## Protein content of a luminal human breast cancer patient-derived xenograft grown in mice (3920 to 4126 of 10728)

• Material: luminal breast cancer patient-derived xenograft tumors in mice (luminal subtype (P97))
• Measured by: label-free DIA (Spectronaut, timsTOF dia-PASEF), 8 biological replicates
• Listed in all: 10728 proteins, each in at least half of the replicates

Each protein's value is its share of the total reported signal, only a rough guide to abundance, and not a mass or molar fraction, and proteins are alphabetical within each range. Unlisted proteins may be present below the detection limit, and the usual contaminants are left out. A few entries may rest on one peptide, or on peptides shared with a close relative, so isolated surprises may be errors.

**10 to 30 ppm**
• Aaas (Aladin) from Mus musculus
• AAMDC (Mth938 domain-containing protein) from Homo sapiens
• AAMP (Angio-associated migratory cell protein) from Homo sapiens
• ABCD1 (ATP-binding cassette sub-family D member 1) from Homo sapiens
• ACAP2 (Arf-GAP with coiled-coil, ANK repeat and PH domain-containing protein 2) from Homo sapiens
• ACP6 (Lysophosphatidic acid phosphatase type 6) from Homo sapiens
• Actr3 (Actin-related protein 3) from Mus musculus
• ADGRE5 (Adhesion G protein-coupled receptor E5) from Homo sapiens
• ADISSP (Adipose-secreted signaling protein) from Homo sapiens
• ALG1 (Chitobiosyldiphosphodolichol beta-mannosyltransferase) from Homo sapiens
• ANO10 (Anoctamin-10) from Homo sapiens
• Anxa11 (Annexin A11) from Mus musculus
• Ap1b1 (AP-1 complex subunit beta-1) from Mus musculus
• Apoc1 (Apolipoprotein C-I) from Mus musculus
• ASCC2 (Activating signal cointegrator 1 complex subunit 2) from Homo sapiens
• ASRGL1 (Isoaspartyl peptidase/L-asparaginase) from Homo sapiens
• ATP2A3 (Sarcoplasmic/endoplasmic reticulum calcium ATPase 3) from Homo sapiens
• ATP6V0A2 (V-type proton ATPase 116 kDa subunit a 2) from Homo sapiens
• Atrx (Transcriptional regulator ATRX) from Mus musculus
• BAG1 (BAG family molecular chaperone regulator 1) from Homo sapiens
• Bag5 (BAG family molecular chaperone regulator 5) from Mus musculus
• BOD1L1 (Biorientation of chromosomes in cell division protein 1-like 1) from Homo sapiens
• BSPRY (B box and SPRY domain-containing protein) from Homo sapiens
• C11orf68 (UPF0696 protein C11orf68) from Homo sapiens
• C11orf98 (Uncharacterized protein C11orf98) from Homo sapiens
• Cdh5 (Cadherin-5) from Mus musculus
• CDKAL1 (Threonylcarbamoyladenosine tRNA methylthiotransferase) from Homo sapiens
• CHML (Rab proteins geranylgeranyltransferase component A 2) from Homo sapiens
• CHMP7 (Charged multivesicular body protein 7) from Homo sapiens
• CIAO2A (Cytosolic iron-sulfur assembly component 2A) from Homo sapiens
• CLN5 (Bis(monoacylglycero)phosphate synthase CLN5) from Homo sapiens
• CNOT3 (CCR4-NOT transcription complex subunit 3) from Homo sapiens
• COG4 (Conserved oligomeric Golgi complex subunit 4) from Homo sapiens
• Col3a1 (Collagen alpha-1(III) chain) from Mus musculus
• Cpxm1 (Probable carboxypeptidase X1) from Mus musculus
• CREG1 (Protein CREG1) from Homo sapiens
• Ctnnd1 (Catenin delta-1) from Mus musculus
• DBR1 (Lariat debranching enzyme) from Homo sapiens
• DCAF1 (DDB1- and CUL4-associated factor 1) from Homo sapiens
• DDX51 (ATP-dependent RNA helicase DDX51) from Homo sapiens
• DHPS (Deoxyhypusine synthase) from Homo sapiens
• DNAJC11 (DnaJ homolog subfamily C member 11) from Homo sapiens
• DNAJC2 (DnaJ homolog subfamily C member 2) from Homo sapiens
• Dnm3 (Dynamin-3) from Mus musculus
• Dynlt2 (Dynein light chain Tctex-type protein 2) from Mus musculus
• EDC3 (Enhancer of mRNA-decapping protein 3) from Homo sapiens
• Efemp2 (EGF-containing fibulin-like extracellular matrix protein 2) from Mus musculus
• EHMT1 (Histone-lysine N-methyltransferase EHMT1) from Homo sapiens
• Eif2a (Eukaryotic translation initiation factor 2A) from Mus musculus
• ELAC2 (Zinc phosphodiesterase ELAC protein 2) from Homo sapiens
• ELMOD2 (ELMO domain-containing protein 2) from Homo sapiens
• EXOSC1 (Exosome complex component CSL4) from Homo sapiens
• Faf1 (FAS-associated factor 1) from Mus musculus
• FAHD2A (Oxaloacetate tautomerase FAHD2A, mitochondrial) from Homo sapiens
• FAM83F (Protein FAM83F) from Homo sapiens
• Fbn1 (Fibrillin-1) from Mus musculus
• FBXL6 (F-box/LRR-repeat protein 6) from Homo sapiens
• FN3KRP (Ketosamine-3-kinase) from Homo sapiens
• GALNT2 (Polypeptide N-acetylgalactosaminyltransferase 2) from Homo sapiens
• GFM2 (Ribosome-releasing factor 2, mitochondrial) from Homo sapiens
• GOLM2 (Protein GOLM2) from Homo sapiens
• GPT2 (Alanine aminotransferase 2) from Homo sapiens
• Ifi202 (Interferon-activable protein 202) from Mus musculus
• IKBKB (Inhibitor of nuclear factor kappa-B kinase subunit beta) from Homo sapiens
• IL1RN (Interleukin-1 receptor antagonist protein) from Homo sapiens
• INTS1 (Integrator complex subunit 1) from Homo sapiens
• INTS5 (Integrator complex subunit 5) from Homo sapiens
• IPO11 (Importin-11) from Homo sapiens
• IREB2 (Iron-responsive element-binding protein 2) from Homo sapiens
• IRF2BP1 (Interferon regulatory factor 2-binding protein 1) from Homo sapiens
• ITGA2 (Integrin alpha-2) from Homo sapiens
• KDM2A (Lysine-specific demethylase 2A) from Homo sapiens
• KIF2C (Kinesin-like protein KIF2C) from Homo sapiens
• LAMTOR4 (Ragulator complex protein LAMTOR4) from Homo sapiens
• LARP4 (La-related protein 4) from Homo sapiens
• LARS2 (Leucine--tRNA ligase, mitochondrial) from Homo sapiens
• LGALS8 (Galectin-8) from Homo sapiens
• LHPP (Phospholysine phosphohistidine inorganic pyrophosphate phosphatase) from Homo sapiens
• LMF2 (Lipase maturation factor 2) from Homo sapiens
• LRRC1 (Leucine-rich repeat-containing protein 1) from Homo sapiens
• Lrrfip2 (Leucine-rich repeat flightless-interacting protein 2) from Mus musculus
• LRWD1 (Leucine-rich repeat and WD repeat-containing protein 1) from Homo sapiens
• LXN (Latexin) from Homo sapiens
• Lypla1 (Acyl-protein thioesterase 1) from Mus musculus
• Lyz2 (Lysozyme C-2) from Mus musculus
• MACROH2A2 (Core histone macro-H2A.2) from Homo sapiens
• MAGT1 (Dolichyl-diphosphooligosaccharide--protein glycosyltransferase subunit MAGT1) from Homo sapiens
• MAN1A2 (Mannosyl-oligosaccharide 1,2-alpha-mannosidase IB) from Homo sapiens
• MARK3 (MAP/microtubule affinity-regulating kinase 3) from Homo sapiens
• MBD3 (Methyl-CpG-binding domain protein 3) from Homo sapiens
• MBLAC2 (Acyl-coenzyme A thioesterase MBLAC2) from Homo sapiens
• MBNL1 (Muscleblind-like protein 1) from Homo sapiens
• MED16 (Mediator of RNA polymerase II transcription subunit 16) from Homo sapiens
• MIOS (GATOR2 complex protein MIOS) from Homo sapiens
• MLPH (Melanophilin) from Homo sapiens
• MMTAG2 (Multiple myeloma tumor-associated protein 2) from Homo sapiens
• Mndal (Myeloid cell nuclear differentiation antigen-like protein) from Mus musculus
• MRPS30 (Large ribosomal subunit protein mL65) from Homo sapiens
• MSH3 (DNA mismatch repair protein Msh3) from Homo sapiens
• MTR (Methionine synthase) from Homo sapiens
• Mtr (Methionine synthase) from Mus musculus
• MTX3 (Metaxin-3) from Homo sapiens
• MVB12A (Multivesicular body subunit 12A) from Homo sapiens
• MYO5C (Unconventional myosin-Vc) from Homo sapiens
• MZT2B (Mitotic-spindle organizing protein 2B) from Homo sapiens
• Nap1l1 (Nucleosome assembly protein 1-like 1) from Mus musculus
• NDC1 (Nucleoporin NDC1) from Homo sapiens
• Ndufa13 (NADH dehydrogenase [ubiquinone] 1 alpha subcomplex subunit 13) from Mus musculus
• Ndufb10 (NADH dehydrogenase [ubiquinone] 1 beta subcomplex subunit 10) from Mus musculus
• NEBL (Nebulette) from Homo sapiens
• NEK7 (Serine/threonine-protein kinase Nek7) from Homo sapiens
• NFIC (Nuclear factor 1 C-type) from Homo sapiens
• Nkd2 (Protein naked cuticle homolog 2) from Mus musculus
• NMRAL1 (NmrA-like family domain-containing protein 1) from Homo sapiens
• Nt5c (5'(3')-deoxyribonucleotidase, cytosolic type) from Mus musculus
• NUFIP2 (FMR1-interacting protein NUFIP2) from Homo sapiens
• NUP85 (Nuclear pore complex protein Nup85) from Homo sapiens
• OSBPL2 (Oxysterol-binding protein-related protein 2) from Homo sapiens
• Ostf1 (Osteoclast-stimulating factor 1) from Mus musculus
• OXSM (3-oxoacyl-[acyl-carrier-protein] synthase, mitochondrial) from Homo sapiens
• PBRM1 (Protein polybromo-1) from Homo sapiens
• Pdlim4 (PDZ and LIM domain protein 4) from Mus musculus
• PDSS2 (All trans-polyprenyl-diphosphate synthase PDSS2) from Homo sapiens
• Pelp1 (Proline-, glutamic acid- and leucine-rich protein 1) from Mus musculus
• PEX19 (Peroxisomal biogenesis factor 19) from Homo sapiens
• PHAX (Phosphorylated adapter RNA export protein) from Homo sapiens
• PHF14 (PHD finger protein 14) from Homo sapiens
• PHLDB2 (Pleckstrin homology-like domain family B member 2) from Homo sapiens
• Plod2 (Procollagen-lysine,2-oxoglutarate 5-dioxygenase 2) from Mus musculus
• POLD2 (DNA polymerase delta subunit 2) from Homo sapiens
• Poldip3 (Polymerase delta-interacting protein 3) from Mus musculus
• POLR1B (DNA-directed RNA polymerase I subunit RPA2) from Homo sapiens
• Ppp1ca (Serine/threonine-protein phosphatase PP1-alpha catalytic subunit) from Mus musculus
• PPWD1 (Peptidylprolyl isomerase domain and WD repeat-containing protein 1) from Homo sapiens
• PRC1 (Protein regulator of cytokinesis 1) from Homo sapiens
• Prdx4 (Peroxiredoxin-4) from Mus musculus
• PRMT3 (Protein arginine N-methyltransferase 3) from Homo sapiens
• Prrc1 (Protein PRRC1) from Mus musculus
• Psmb4 (Proteasome subunit beta type-4) from Mus musculus
• PTBP3 (Polypyrimidine tract-binding protein 3) from Homo sapiens
• PTPMT1 (Phosphatidylglycerophosphatase and protein-tyrosine phosphatase 1) from Homo sapiens
• PTPN12 (Tyrosine-protein phosphatase non-receptor type 12) from Homo sapiens
• PTPN2 (Tyrosine-protein phosphatase non-receptor type 2) from Homo sapiens
• PTRH2 (Peptidyl-tRNA hydrolase 2, mitochondrial) from Homo sapiens
• PUM1 (Pumilio homolog 1) from Homo sapiens
• QRSL1 (Glutamyl-tRNA(Gln) amidotransferase subunit A, mitochondrial) from Homo sapiens
• RAB3IL1 (Guanine nucleotide exchange factor for Rab-3A) from Homo sapiens
• RABEPK (Rab9 effector protein with kelch motifs) from Homo sapiens
• RALGAPA1 (Ral GTPase-activating protein subunit alpha-1) from Homo sapiens
• RBM6 (RNA-binding protein 6) from Homo sapiens
• RBP5 (Retinol-binding protein 5) from Homo sapiens
• REEP3 (Receptor expression-enhancing protein 3) from Homo sapiens
• RFC3 (Replication factor C subunit 3) from Homo sapiens
• RHBDD3 (Rhomboid domain-containing protein 3) from Homo sapiens
• RNF31 (E3 ubiquitin-protein ligase RNF31) from Homo sapiens
• RNF40 (E3 ubiquitin-protein ligase BRE1B) from Homo sapiens
• RPAP1 (RNA polymerase II-associated protein 1) from Homo sapiens
• SCAF11 (Protein SCAF11) from Homo sapiens
• SCFD2 (Sec1 family domain-containing protein 2) from Homo sapiens
• Selenom (Selenoprotein M) from Mus musculus
• SEPTIN6 (Septin-6) from Homo sapiens
• Serpina1d (Alpha-1-antitrypsin 1-4) from Mus musculus
• SERPINA3 (Alpha-1-antichymotrypsin) from Homo sapiens
• SETD2 (Histone-lysine N-methyltransferase SETD2) from Homo sapiens
• SH3BP4 (SH3 domain-binding protein 4) from Homo sapiens
• SLAIN2 (SLAIN motif-containing protein 2) from Homo sapiens
• SLC25A22 (Mitochondrial glutamate carrier 1) from Homo sapiens
• Slc25a24 (Mitochondrial adenyl nucleotide antiporter SLC25A24) from Mus musculus
• Slc4a1 (Band 3 anion transport protein) from Mus musculus
• SMYD5 (Protein-lysine N-trimethyltransferase SMYD5) from Homo sapiens
• Sorbs1 (Sorbin and SH3 domain-containing protein 1) from Mus musculus
• SPEN (Msx2-interacting protein) from Homo sapiens
• SPINT1 (Kunitz-type protease inhibitor 1) from Homo sapiens
• STX17 (Syntaxin-17) from Homo sapiens
• TACC2 (Transforming acidic coiled-coil-containing protein 2) from Homo sapiens
• TAPBP (Tapasin) from Homo sapiens
• TBC1D30 (TBC1 domain family member 30) from Homo sapiens
• TCEAL4 (Transcription elongation factor A protein-like 4) from Homo sapiens
• TEX264 (Testis-expressed protein 264) from Homo sapiens
• TFB1M (Dimethyladenosine transferase 1, mitochondrial) from Homo sapiens
• TMEM106B (Transmembrane protein 106B) from Homo sapiens
• TOE1 (Target of EGR1 protein 1) from Homo sapiens
• TOM1L2 (TOM1-like protein 2) from Homo sapiens
• TOMM5 (Mitochondrial import receptor subunit TOM5 homolog) from Homo sapiens
• TONSL (Tonsoku-like protein) from Homo sapiens
• TPBG (Trophoblast glycoprotein) from Homo sapiens
• Tpp2 (Tripeptidyl-peptidase 2) from Mus musculus
• TRAM1 (Translocating chain-associated membrane protein 1) from Homo sapiens
• TRAPPC2L (Trafficking protein particle complex subunit 2-like protein) from Homo sapiens
• UBA7 (Ubiquitin-like modifier-activating enzyme 7) from Homo sapiens
• UBE2C (Ubiquitin-conjugating enzyme E2 C) from Homo sapiens
• UBE2Q2 (Ubiquitin-conjugating enzyme E2 Q2) from Homo sapiens
• UBE3C (Ubiquitin-protein ligase E3C) from Homo sapiens
• UBL7 (Ubiquitin-like protein 7) from Homo sapiens
• UBLCP1 (Ubiquitin-like domain-containing CTD phosphatase 1) from Homo sapiens
• VAC14 (Protein VAC14 homolog) from Homo sapiens
• VPS18 (Vacuolar protein sorting-associated protein 18 homolog) from Homo sapiens
• VPS33B (Vacuolar protein sorting-associated protein 33B) from Homo sapiens
• WAC (WW domain-containing adapter protein with coiled-coil) from Homo sapiens
• WAPL (Wings apart-like protein homolog) from Homo sapiens
• WASHC5 (WASH complex subunit 5) from Homo sapiens
• WDR11 (WD repeat-containing protein 11) from Homo sapiens
• Wipf2 (WAS/WASL-interacting protein family member 2) from Mus musculus
• YY1 (Transcriptional repressor protein YY1) from Homo sapiens
• ZC3H7A (Zinc finger CCCH domain-containing protein 7A) from Homo sapiens
• ZMYM3 (Zinc finger MYM-type protein 3) from Homo sapiens
• ZNF185 (Zinc finger protein 185) from Homo sapiens